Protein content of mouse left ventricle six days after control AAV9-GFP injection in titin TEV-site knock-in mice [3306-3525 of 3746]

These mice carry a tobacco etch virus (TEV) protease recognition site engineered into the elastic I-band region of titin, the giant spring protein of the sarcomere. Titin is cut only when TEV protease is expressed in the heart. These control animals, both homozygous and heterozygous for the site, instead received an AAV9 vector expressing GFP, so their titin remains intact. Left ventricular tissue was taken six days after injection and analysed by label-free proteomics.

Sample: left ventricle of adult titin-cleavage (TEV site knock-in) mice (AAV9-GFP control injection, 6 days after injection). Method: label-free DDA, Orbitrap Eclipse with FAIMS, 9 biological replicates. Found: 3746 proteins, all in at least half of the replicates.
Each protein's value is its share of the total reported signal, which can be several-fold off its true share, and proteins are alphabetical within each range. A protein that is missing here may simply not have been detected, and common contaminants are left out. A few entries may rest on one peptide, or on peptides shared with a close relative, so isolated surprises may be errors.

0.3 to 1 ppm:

| gene name | protein |
| --- | --- |
| Abcc8 | ATP-binding cassette, sub-family C (CFTR/MRP), member 8 |
| Acbd5 | Acyl-CoA-binding domain-containing protein 5 |
| Actl6a | Actin-like protein 6A |
| Adam17 | Disintegrin and metalloproteinase domain-containing protein 17 |
| Ahcyl2 | Putative adenosylhomocysteinase 3 |
| Aida | Axin interactor, dorsalization-associated protein |
| Akap13 | A-kinase anchor protein 13 |
| Aldh18a1 | Delta-1-pyrroline-5-carboxylate synthase |
| Alg1 | Chitobiosyldiphosphodolichol beta-mannosyltransferase |
| Ankhd1 | Ankyrin repeat and KH domain-containing 1 |
| Arhgef17 | Rho guanine nucleotide exchange factor 17 |
| Armc8 | Armadillo repeat-containing protein 8 |
| Art1 | GPI-linked NAD(P)(+)--arginine ADP-ribosyltransferase 1 |
| Atp2b4 | Plasma membrane calcium-transporting ATPase 4 |
| Atp5f1e | ATP synthase F(1) complex subunit epsilon, mitochondrial |
| Atp5mk | ATP synthase F(0) complex subunit k, mitochondrial |
| Atp6v0d1 | V-type proton ATPase subunit d 1 |
| Bles03 | UPF0696 protein C11orf68 homolog |
| Brox | BRO1 domain-containing protein BROX |
| Bsdc1 | BSD domain-containing protein 1 |
| C9 | Complement component C9 |
| Ca14 | Carbonic anhydrase 14 |
| Cald1 | Caldesmon 1 |
| Calr3 | Calreticulin-3 |
| Cblb | E3 ubiquitin-protein ligase CBL-B |
| Ccdc150 | Coiled-coil domain-containing protein 150 |
| Cd151 | CD151 antigen |
| Cd55 | Complement decay-accelerating factor, GPI-anchored |
| Cdc42bpa | Non-specific serine/threonine protein kinase |
| Cdc73 | Parafibromin |
| Cemip2 | Cell surface hyaluronidase |
| Cetn2 | Centrin-2 |
| Cfap20 | Cilia- and flagella-associated protein 20 |
| Chmp2a | Charged multivesicular body protein 2a |
| Cma1 | Chymase |
| Cmss1 | Protein CMSS1 |
| Cog3 | Component of oligomeric Golgi complex 3 |
| Col4a3 | Collagen alpha-3(IV) chain |
| Creld1 | Protein disulfide isomerase Creld1 |
| Cstf2 | Cleavage stimulation factor subunit 2 |
| Ctdnep1 | CTD nuclear envelope phosphatase 1 |
| Ctsc | Dipeptidyl peptidase 1 |
| Cyct | Cytochrome c, testis-specific |
| Cyth3 | Cytohesin-3 |
| Dab2 | Disabled homolog 2 |
| Dapk2 | Death-associated protein kinase 2 |
| Dbn1 | Drebrin |
| Dcaf7 | DDB1- and CUL4-associated factor 7 |
| Ddrgk1 | DDRGK domain-containing protein 1 |
| Degs1 | Sphingolipid delta(4)-desaturase DES1 |
| Dennd4c | DENN domain-containing protein 4C |
| Dhx36 | ATP-dependent DNA/RNA helicase DHX36 |
| Dis3 | Exosome complex exonuclease RRP44 |
| Dnah1 | Dynein axonemal heavy chain 1 |
| Dock1 | Dedicator of cytokinesis protein 1 |
| Dusp12 | Dual-specificity protein phosphatase 12 |
| Eci3 | Enoyl-CoA delta isomerase 3, peroxisomal |
| Eef2k | Eukaryotic elongation factor 2 kinase |
| Eepd1 | Endonuclease/exonuclease/phosphatase family domain-containing protein 1 |
| Eif2s2 | Eukaryotic translation initiation factor 2 subunit 2 |
| Eloc | Elongin-C |
| Elp2 | Elongator complex protein 2 |
| Endod1 | Endonuclease domain-containing 1 protein |
| Eogt | EGF domain-specific O-linked N-acetylglucosamine transferase |
| Epha4 | Ephrin type-A receptor 4 |
| Ephb4 | Receptor protein-tyrosine kinase |
| Erlec1 | Endoplasmic reticulum lectin 1 |
| Eya3 | Eyes absent homolog |
| Fbxo38 | F-box only protein 38 |
| Fem1al | Protein fem-1 homolog A-like |
| Foxred1 | FAD-dependent oxidoreductase domain-containing protein 1 |
| Fstl1 | Follistatin-related protein 1 |
| Fuom | Fucose mutarotase |
| Galk2 | N-acetylgalactosamine kinase |
| Gbp3 | Guanylate-binding protein 3 |
| Gipc1 | PDZ domain-containing protein GIPC1 |
| Glmn | Glomulin |
| Gstt1 | Glutathione S-transferase theta-1 |
| Gtpbp4 | GTP-binding protein 4 |
| Gypc | Glycophorin-C |
| Has1 | Hyaluronan synthase 1 |
| Hgfac | Hepatocyte growth factor activator serine protease |
| Hsd3b7 | 3 beta-hydroxysteroid dehydrogenase type 7 |
| Idi1 | Isopentenyl-diphosphate Delta-isomerase 1 |
| Ifi47 | GTP-binding protein |
| Ifit1 | Antiviral innate immune response effector IFIT1 |
| Ighv1-64 | Immunoglobulin heavy variable 1-64 |
| Ighv1-84 | Immunoglobulin heavy variable 1-84 |
| Ighv1-85 | Immunoglobulin heavy variable 1-85 |
| Ighv10-3 | Immunoglobulin heavy variable V10-3 |
| Ighv2-4 | Immunoglobulin heavy variable 2-4 |
| Igkv1-110 | Immunoglobulin kappa variable 1-110 |
| Il1rap | Interleukin-1 receptor accessory protein |
| Inf2 | Inverted formin-2 |
| Inpp5d | Phosphatidylinositol 3,4,5-trisphosphate 5-phosphatase 1 |
| Ints14 | Integrator complex subunit 14 |
| Itgav | Integrin alpha-V |
| Itpr1 | Inositol 1,4,5-trisphosphate-gated calcium channel ITPR1 |
| Itsn1 | Intersectin-1 |
| Iws1 | Protein IWS1 homolog |
| Jcad | Junctional cadherin 5-associated protein |
| Kcnq1 | Potassium voltage-gated channel subfamily KQT member 1 |
| Kiaa2013 | Uncharacterized protein KIAA2013 |
| Klhl31 | Kelch-like protein 31 |
| Lamtor2 | Ragulator complex protein LAMTOR2 |
| Larp1b | La ribonucleoprotein domain family, member 1B |
| Leo1 | RNA polymerase-associated protein LEO1 |
| Lipa | Lysosomal acid lipase/cholesteryl ester hydrolase |
| Loxl2 | Lysyl oxidase homolog 2 |
| Lrrc8a | Volume-regulated anion channel subunit LRRC8A |
| Lsm14a | Protein LSM14 homolog A |
| Lyplal1 | Lysophospholipase-like protein 1 |
| Lztr1 | Leucine-zipper-like transcriptional regulator 1 |
| Man2a2 | Alpha-mannosidase 2x |
| Man2b2 | Epididymis-specific alpha-mannosidase |
| Map3k4 | Mitogen-activated protein kinase kinase kinase 4 |
| Mapk8ip3 | C-Jun-amino-terminal kinase-interacting protein 3 |
| Mast2 | Non-specific serine/threonine protein kinase |
| Mcc | Mutated in colorectal cancers |
| Mfsd6 | Major facilitator superfamily domain-containing protein 6 |
| Mob1b | MOB kinase activator 1B |
| Mpnd | MPN domain-containing protein |
| Mroh1 | Maestro heat-like repeat-containing protein family member 1 |
| Mrpl48 | 39S ribosomal protein L48, mitochondrial |
| Mrps26 | Small ribosomal subunit protein mS26 |
| Mrps5 | Small ribosomal subunit protein uS5m |
| Mrps6 | Small ribosomal subunit protein bS6m |
| Mtpap | Poly(A) RNA polymerase, mitochondrial |
| Ncbp1 | Nuclear cap-binding protein subunit 1 |
| Nefl | Neurofilament light polypeptide |
| Nfkb2 | Nuclear factor NF-kappa-B p100 subunit |
| Nipsnap3b | Protein NipSnap homolog 3B |
| Nop10 | H/ACA ribonucleoprotein complex subunit 3 |
| Nrbp2 | Nuclear receptor-binding protein 2 |
| Nt5m | 5'(3')-deoxyribonucleotidase, mitochondrial |
| Nubp2 | Cytosolic Fe-S cluster assembly factor NUBP2 |
| Nudt17 | m7GpppN-mRNA hydrolase NUDT17 |
| Nufip2 | FMR1-interacting protein NUFIP2 |
| Osbpl2 | Oxysterol-binding protein-related protein 2 |
| Osbpl3 | Oxysterol-binding protein |
| P01660 | Ig kappa chain V-III region PC 3741/TEPC 111 |
| Parp3 | Protein mono-ADP-ribosyltransferase PARP3 |
| Pars2 | Probable proline--tRNA ligase, mitochondrial |
| Patl1 | Protein PAT1 homolog 1 |
| Pbrm1 | Protein polybromo-1 |
| Pf4 | Platelet factor 4 |
| Pgap1 | GPI inositol-deacylase |
| Pgm2l1 | Glucose 1,6-bisphosphate synthase |
| Pi4k2a | Phosphatidylinositol 4-kinase type 2-alpha |
| Pitpnm2 | Membrane-associated phosphatidylinositol transfer protein 2 |
| Pklr | Pyruvate kinase |
| Pkp4 | Plakophilin-4 |
| Pm20d1 | N-fatty-acyl-amino acid synthase/hydrolase PM20D1 |
| Pml | Protein PML |
| Pnpla6 | Patatin-like phospholipase domain-containing protein 6 |
| Poglut2 | Protein O-glucosyltransferase 2 |
| Polb | DNA polymerase beta |
| Polr2g | DNA-directed RNA polymerase II subunit RPB7 |
| Pomk | Protein O-mannose kinase |
| Ppfia2 | Liprin-alpha-2 |
| Ppp1r12c | Protein phosphatase 1 regulatory subunit 12C |
| Prpf6 | Pre-mRNA-processing factor 6 |
| Ptdss1 | Phosphatidylserine synthase 1 |
| Ptgfrn | Prostaglandin F2 receptor negative regulator |
| Ptpn1 | Tyrosine-protein phosphatase non-receptor type 1 |
| Purg | Purine-rich element-binding protein gamma |
| Pycr2 | Pyrroline-5-carboxylate reductase 2 |
| Qtrt2 | Queuine tRNA-ribosyltransferase accessory subunit 2 |
| Rab2b | Ras-related protein Rab-2B |
| Rab4b | Ras-related protein Rab-4B |
| Ranbp3 | Ran-binding protein 3 |
| Rasa3 | Ras GTPase-activating protein 3 |
| Rassf3 | Ras association domain-containing protein 3 |
| Rb1cc1 | RB1-inducible coiled-coil protein 1 |
| Rcor3 | REST corepressor 3 |
| Retn | Resistin |
| Rhbdf1 | Inactive rhomboid protein 1 |
| Rnf214 | RING finger protein 214 |
| Rpl18 | 60S ribosomal protein L18 |
| Rps25 | 40S ribosomal protein S25 |
| Rtn3 | Reticulon-3 |
| Scyl2 | SCY1-like protein 2 |
| Sdc2 | Syndecan-2 |
| Senp8 | Sentrin-specific protease 8 |
| Setd6 | N-lysine methyltransferase SETD6 |
| Shc3 | SHC-transforming protein 3 |
| Sin3a | Paired amphipathic helix protein Sin3a |
| Skic2 | Superkiller complex protein 2 |
| Slc18a2 | Synaptic vesicular amine transporter |
| Slc22a15 | Solute carrier family 22 member 15 |
| Smarce1 | SWI/SNF-related matrix-associated actin-dependent regulator of chromatin subfamily E member 1 |
| Smc1a | Structural maintenance of chromosomes protein 1A |
| Snrpe | Small nuclear ribonucleoprotein E |
| Sorbs3 | Sorbs3 protein |
| Steap3 | Metalloreductase STEAP3 |
| Stx4 | Syntaxin-4 |
| Tbxas1 | Thromboxane-A synthase |
| Tecpr1 | Tectonin beta-propeller repeat-containing protein 1 |
| Thoc2 | THO complex subunit 2 |
| Thumpd3 | tRNA (guanine(6)-N(2))-methyltransferase THUMP3 |
| Tor1aip1 | Torsin-1A-interacting protein 1 |
| Trim16 | Tripartite motif-containing protein 16 |
| Trmt10c | tRNA methyltransferase 10 homolog C |
| Trmt11 | tRNA (guanine(10)-N2)-methyltransferase homolog |
| Trmt2a | tRNA (uracil-5-)-methyltransferase homolog A |
| Ttc33 | Tetratricopeptide repeat protein 33 |
| Uba6 | Ubiquitin-like modifier-activating enzyme 6 |
| Ubap1 | Ubiquitin-associated protein 1 |
| Ube2a | Ubiquitin-conjugating enzyme E2 A |
| Ublcp1 | Ubiquitin-like domain-containing CTD phosphatase 1 |
| Ubp1 | Upstream-binding protein 1 |
| Ubr1 | E3 ubiquitin-protein ligase UBR1 |
| Ugt1a6 | UDP-glucuronosyltransferase 1A6 |
| Vps13a | Intermembrane lipid transfer protein VPS13A |
| Vps33b | Vacuolar protein sorting-associated protein 33B |
| Washc1 | WASH complex subunit 1 |
| Wdr81 | WD repeat-containing protein 81 |
| Xpnpep2 | Xaa-Pro aminopeptidase 2 |
| Xpot | Exportin-T |
| Xxylt1 | Xyloside xylosyltransferase 1 |